**Mus musculus Gxylt2 (Glucoside xylosyltransferase 2)**

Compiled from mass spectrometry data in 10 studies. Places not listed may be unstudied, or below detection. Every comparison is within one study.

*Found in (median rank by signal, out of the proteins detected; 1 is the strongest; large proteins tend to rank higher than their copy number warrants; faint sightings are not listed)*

Hepa 1-6 cells	rank 3200 of 7800 (1 study)
CD8+ T cells	rank 3800 of 7700 (1 study)
fibroblasts	rank 3900 of 7900 (1 study)
podocytes	rank 3900 of 7400 (1 study)
B16 cells	rank 3800 of 5600 (1 study)
thoracic aorta	rank 5000 of 7900 (1 study)
hepatoma cells	rank 5500 of 8600 (1 study)
embryonic fibroblasts	rank 5200 of 7500 (2 studies, 4600 to 5700)

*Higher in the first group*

Dmxl1 and Dmxl2 double knockout vs control sgRNA, in conditioned Opti-MEM medium (secretome) of doxycycline-induced Cas9 mouse embryonic fibroblasts: 11-fold (n=5)
Elp3 knockout vs control, both DMSO, in mouse EPP2 pancreatic cancer cells with doxycycline-induced Cas9: 1.6-fold (n=5)
50 nM rapamycin (40 h) vs DMSO in control cells, in mouse EPP2 pancreatic cancer cells with doxycycline-induced Cas9: 2.3-fold (n=5)
50 nM rapamycin (40 h) vs DMSO in Ctu1 knockout cells, in mouse EPP2 pancreatic cancer cells with doxycycline-induced Cas9: 1.5-fold (n=5)